Protein changes in human stem cells four days into cerebral organoid differentiation [1-277 of 831]

Human pluripotent stem cells were differentiated toward cerebral organoids, and whole-cell proteomes at day 4 were compared with those at the start of differentiation. Quantification used TMTpro isobaric tags. By this stage cells are committing to a neuroepithelial fate.

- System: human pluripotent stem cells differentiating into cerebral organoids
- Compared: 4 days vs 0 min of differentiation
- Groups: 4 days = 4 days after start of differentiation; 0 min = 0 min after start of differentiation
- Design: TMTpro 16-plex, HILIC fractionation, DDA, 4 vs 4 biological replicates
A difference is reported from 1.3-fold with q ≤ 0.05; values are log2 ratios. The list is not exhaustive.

Of 5564 proteins tested, 415 were higher and 416 lower in “4 days” than in “0 min”.

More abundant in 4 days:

| symbol | log2 fold change | consistent replicates |
| --- | --- | --- |
| WLS | +3.1 | 4/4 |
| VIM | +2.7 | 4/4 |
| ZFHX4 | +2.4 | 4/4 |
| ZBTB16 | +2.3 | 2/2 |
| PHC2 | +2.2 | 4/4 |
| SOX3 | +2.2 | 4/4 |
| CRIP1 | +2.2 | 4/4 |
| WNT8B | +2.2 | 4/4 |
| DACH1 | +2.0 | 3/3 |
| TPBG | +2.0 | 4/4 |
| COL2A1 | +2.0 | 3/3 |
| CNTFR | +2.0 | 4/4 |
| IGFBP5 | +1.8 | 3/3 |
| ZFHX3 | +1.8 | 2/2 |
| GPC3 | +1.8 | 4/4 |
| PAX6 | +1.8 | 3/3 |
| MACROD2 | +1.7 | 3/3 |
| PRSS23 | +1.6 | 3/3 |
| NES | +1.4 | 4/4 |
| H1-0 | +1.4 | 4/4 |
| NID1 | +1.4 | 4/4 |
| NOL4L | +1.3 | 2/2 |
| POU3F1 | +1.3 | 4/4 |
| PTMS | +1.3 | 4/4 |
| C9orf40 | +1.3 | 3/3 |
| MACROH2A2 | +1.3 | 4/4 |
| PRTG | +1.3 | 4/4 |
| DPYSL5 | +1.3 | 4/4 |
| MTSS1 | +1.3 | 2/2 |
| SFRP2 | +1.3 | 4/4 |
| ALDH2 | +1.3 | 4/4 |
| ISL1 | +1.3 | 2/2 |
| LRP2 | +1.2 | 4/4 |
| CDH2 | +1.2 | 4/4 |
| GPC6 | +1.2 | 4/4 |
| H1-10 | +1.2 | 4/4 |
| LARP7 | +1.2 | 4/4 |
| RAI1 | +1.1 | 4/4 |
| FAM210B | +1.1 | 2/2 |
| NCAM1 | +1.1 | 4/4 |
| EPB41L1 | +1.1 | 4/4 |
| ISYNA1 | +1.0 | 4/4 |
| PALM | +1.0 | 2/2 |
| EPHA7 | +1.0 | 4/4 |
| CRB2 | +1.0 | 4/4 |
| GAP43 | +1.0 | 4/4 |
| NRCAM | +1.0 | 4/4 |
| GNB4 | +1.0 | 2/2 |
| CTNND2 | +1.0 | 4/4 |
| GNG12 | +1.0 | 4/4 |
| ANP32B | +1.0 | 4/4 |
| MAP2 | +1.0 | 4/4 |
| CENPV | +1.0 | 4/4 |
| DDAH2 | +1.0 | 4/4 |
| DAAM1 | +1.0 | 4/4 |
| DYNLL2 | +1.0 | 4/4 |
| FOXK1 | +1.0 | 3/3 |
| HP1BP3 | +1.0 | 4/4 |
| PHF6 | +1.0 | 4/4 |
| FYTTD1 | +0.9 | 4/4 |
| WASF3 | +0.9 | 2/2 |
| FABP7 | +0.9 | 4/4 |
| GLI3 | +0.9 | 3/3 |
| PRTFDC1 | +0.9 | 4/4 |
| ITGA5 | +0.9 | 2/2 |
| ABCC4 | +0.9 | 4/4 |
| NAV1 | +0.9 | 4/4 |
| AMOTL2 | +0.9 | 2/2 |
| FHOD3 | +0.9 | 4/4 |
| MCAM | +0.9 | 4/4 |
| SCAMP4 | +0.9 | 3/3 |
| COTL1 | +0.9 | 4/4 |
| POC5 | +0.9 | 4/4 |
| TMEM38B | +0.9 | 4/4 |
| BCL7C | +0.9 | 3/3 |
| RTTN | +0.9 | 3/3 |
| GREB1L | +0.9 | 4/4 |
| NR6A1 | +0.9 | 3/3 |
| ZKSCAN1 | +0.9 | 2/2 |
| CENPVL3/CENPVL2/CENPVL1 | +0.9 | 4/4 |
| CPS1 | +0.9 | 4/4 |
| SARM1 | +0.9 | 2/2 |
| VSNL1 | +0.8 | 4/4 |
| SDK2 | +0.8 | 2/2 |
| SEPTIN11 | +0.8 | 4/4 |
| FKBP9/FKBP9P1 | +0.8 | 4/4 |
| KHDRBS3 | +0.8 | 4/4 |
| MAP2K6 | +0.8 | 4/4 |
| PPP1R18 | +0.8 | 4/4 |
| GGH | +0.8 | 4/4 |
| ELAVL4 | +0.8 | 4/4 |
| BCL7A | +0.8 | 3/3 |
| CIRBP | +0.8 | 4/4 |
| HS6ST2 | +0.8 | 3/3 |
| RALGAPA1 | +0.8 | 4/4 |
| EPB41L5 | +0.8 | 4/4 |
| FKBP7 | +0.8 | 4/4 |
| PDCD4 | +0.8 | 4/4 |
| FSCN1 | +0.8 | 4/4 |
| TCAF1 | +0.8 | 4/4 |
| CLGN | +0.8 | 4/4 |
| REEP6 | +0.8 | 2/2 |
| PKM | +0.8 | 4/4 |
| TYMS | +0.8 | 4/4 |
| PLCD1 | +0.8 | 3/3 |
| GSTM1 | +0.8 | 4/4 |
| RPS6KA3 | +0.8 | 4/4 |
| IDH2 | +0.8 | 4/4 |
| EPHB2 | +0.8 | 2/2 |
| SCRN1 | +0.8 | 4/4 |
| COL18A1 | +0.8 | 4/4 |
| CAP2 | +0.8 | 4/4 |
| NUCKS1 | +0.8 | 4/4 |
| BMI1 | +0.7 | 4/4 |
| IGFBP2 | +0.7 | 4/4 |
| MACROH2A1 | +0.7 | 4/4 |
| GAMT | +0.7 | 3/3 |
| RILPL1 | +0.7 | 4/4 |
| NSD2 | +0.7 | 4/4 |
| CBFB | +0.7 | 4/4 |
| UGDH | +0.7 | 4/4 |
| IAH1 | +0.7 | 4/4 |
| H2AC21 | +0.7 | 4/4 |
| ZNF629 | +0.7 | 3/3 |
| MSI1 | +0.7 | 4/4 |
| NARF | +0.7 | 2/2 |
| ZNF148 | +0.7 | 3/3 |
| SELENBP1 | +0.7 | 4/4 |
| FUNDC2 | +0.7 | 3/3 |
| SNX25 | +0.7 | 2/2 |
| H1-4 | +0.7 | 4/4 |
| S100A13 | +0.7 | 4/4 |
| TCEAL5 | +0.7 | 4/4 |
| PTGR1 | +0.7 | 4/4 |
| PBX2 | +0.7 | 2/2 |
| OTX2 | +0.7 | 4/4 |
| MYEF2 | +0.7 | 4/4 |
| STON1 | +0.7 | 3/3 |

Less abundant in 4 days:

| symbol | log2 fold change | consistent replicates |
| --- | --- | --- |
| COL1A1 | -2.5 | 3/3 |
| SYT7 | -2.3 | 4/4 |
| ZIC3/ZIC4/ZIC1 | -2.2 | 4/4 |
| NPY1R | -1.9 | 4/4 |
| SERPINB9 | -1.8 | 4/4 |
| CDH1 | -1.8 | 4/4 |
| PODXL | -1.7 | 4/4 |
| L1TD1 | -1.7 | 4/4 |
| SMPDL3B | -1.7 | 4/4 |
| DNMT3B | -1.7 | 4/4 |
| PYCARD | -1.7 | 4/4 |
| COBL | -1.7 | 4/4 |
| CLDN6 | -1.7 | 4/4 |
| ARFGEF3 | -1.7 | 2/2 |
| CD63 | -1.6 | 3/3 |
| UGP2 | -1.6 | 4/4 |
| EPCAM | -1.5 | 4/4 |
| HSPB1 | -1.5 | 4/4 |
| SYT6 | -1.5 | 3/3 |
| IDO1 | -1.5 | 2/2 |
| PRKCG | -1.5 | 3/3 |
| HMOX1 | -1.4 | 4/4 |
| FTL | -1.4 | 4/4 |
| TPPP | -1.4 | 4/4 |
| MFGE8 | -1.3 | 4/4 |
| CACNA2D1 | -1.3 | 3/3 |
| TNS2 | -1.3 | 3/3 |
| ITPR3 | -1.3 | 2/2 |
| RBPMS2 | -1.2 | 4/4 |
| GRB7 | -1.2 | 3/3 |
| PLCL2 | -1.2 | 3/3 |
| PLS3 | -1.2 | 4/4 |
| OLFML3 | -1.2 | 4/4 |
| POLR3G | -1.2 | 4/4 |
| MCC | -1.2 | 2/2 |
| PRODH | -1.2 | 4/4 |
| ESRP1 | -1.2 | 4/4 |
| SYNJ1 | -1.2 | 2/2 |
| SORBS2 | -1.2 | 3/3 |
| ZSCAN10 | -1.1 | 4/4 |
| MYO1D | -1.1 | 4/4 |
| LAD1 | -1.1 | 3/3 |
| EEF1A2 | -1.1 | 4/4 |
| ASS1 | -1.1 | 4/4 |
| TAP2/ABCB10 | -1.1 | 4/4 |
| APOE | -1.1 | 4/4 |
| PCDH1 | -1.1 | 4/4 |
| BAG2 | -1.1 | 4/4 |
| TRIML2 | -1.1 | 3/3 |
| PDE3A | -1.1 | 4/4 |
| STX3 | -1.1 | 4/4 |
| AP1M2 | -1.1 | 4/4 |
| KRT7 | -1.1 | 4/4 |
| C1GALT1 | -1.0 | 4/4 |
| EPHA1 | -1.0 | 4/4 |
| NDRG2 | -1.0 | 4/4 |
| SEMA6A | -1.0 | 4/4 |
| ITPK1 | -1.0 | 4/4 |
| FHL2 | -1.0 | 4/4 |
| CKMT1A | -1.0 | 4/4 |
| CD9 | -1.0 | 4/4 |
| SC5D | -1.0 | 4/4 |
| SYN1 | -1.0 | 4/4 |
| SERPING1 | -1.0 | 3/3 |
| NHERF1 | -1.0 | 4/4 |
| MGST1 | -1.0 | 4/4 |
| OSTF1 | -1.0 | 3/3 |
| VIL1 | -1.0 | 4/4 |
| GPC4 | -1.0 | 4/4 |
| S100A11 | -1.0 | 4/4 |
| TUBA4A | -1.0 | 4/4 |
| SPINT2 | -0.9 | 3/3 |
| POU5F1 | -0.9 | 4/4 |
| SLC38A1 | -0.9 | 4/4 |
| ANXA4 | -0.9 | 4/4 |
| TJP2 | -0.9 | 4/4 |
| RENBP | -0.9 | 4/4 |
| CLK1 | -0.9 | 2/2 |
| NRK | -0.9 | 2/2 |
| FBLIM1 | -0.9 | 3/3 |
| TARS1 | -0.9 | 4/4 |
| F11R | -0.9 | 4/4 |
| HTATIP2 | -0.9 | 4/4 |
| VRTN | -0.9 | 4/4 |
| IGSF1 | -0.9 | 3/3 |
| PPP1R1B | -0.9 | 4/4 |
| RBPMS | -0.9 | 4/4 |
| SLC7A3 | -0.9 | 4/4 |
| TAPBP | -0.9 | 3/3 |
| LCK | -0.9 | 3/3 |
| TIMM8B | -0.9 | 4/4 |
| CYB5A | -0.9 | 4/4 |
| SFXN5 | -0.9 | 4/4 |
| CTSV | -0.9 | 4/4 |
| RAB25 | -0.8 | 3/3 |
| LYN | -0.8 | 4/4 |
| ERBB2 | -0.8 | 4/4 |
| YBX2 | -0.8 | 4/4 |
| PACSIN3 | -0.8 | 4/4 |
| SLC7A2 | -0.8 | 3/3 |
| SCD | -0.8 | 4/4 |
| MAP7 | -0.8 | 4/4 |
| GYG1 | -0.8 | 4/4 |
| L1RE1 | -0.8 | 4/4 |
| ECI2 | -0.8 | 4/4 |
| ARHGEF16 | -0.8 | 4/4 |
| TTF2 | -0.8 | 4/4 |
| KCNN2 | -0.8 | 2/2 |
| ANXA11 | -0.8 | 4/4 |
| CALB1 | -0.8 | 4/4 |
| PCDH11X | -0.8 | 4/4 |
| DDR1 | -0.8 | 4/4 |
| VASP | -0.8 | 4/4 |
| NLGN4X/NLGN4Y | -0.8 | 4/4 |
| CTSC | -0.8 | 4/4 |
| KRT18 | -0.8 | 4/4 |
| FAM114A1 | -0.8 | 4/4 |
| REXO2 | -0.8 | 4/4 |
| GLIPR2 | -0.8 | 4/4 |
| GALNT7 | -0.8 | 4/4 |
| WBP2 | -0.8 | 4/4 |
| OAT | -0.8 | 4/4 |
| LGALS3 | -0.8 | 4/4 |
| MAPK8IP1 | -0.8 | 2/2 |
| KCTD14 | -0.8 | 2/2 |
| GPM6B | -0.8 | 4/4 |
| HMGCS1 | -0.8 | 4/4 |
| OPLAH | -0.8 | 4/4 |
| EHD4 | -0.8 | 4/4 |
| PIPOX | -0.8 | 3/3 |
| ALCAM | -0.8 | 4/4 |
| IKBKE | -0.8 | 4/4 |
| ARHGEF9 | -0.8 | 2/2 |
| EPHX1 | -0.8 | 4/4 |
| EZR | -0.8 | 4/4 |
| DSG2 | -0.7 | 4/4 |
| SH3BP4 | -0.7 | 4/4 |
| ITPR2 | -0.7 | 2/2 |
| ASNS | -0.7 | 4/4 |

Rising proteins include neural progenitor and neural-rosette markers such as PAX6, nestin, ZBTB16 (PLZF), DACH1, SOX3 and the ZFHX3/ZFHX4 homeobox factors. Pluripotency-associated proteins including DNMT3B, L1TD1, podocalyxin, claudin-6 and E-cadherin fall about three-fold. Collagen I decreases while collagen II increases.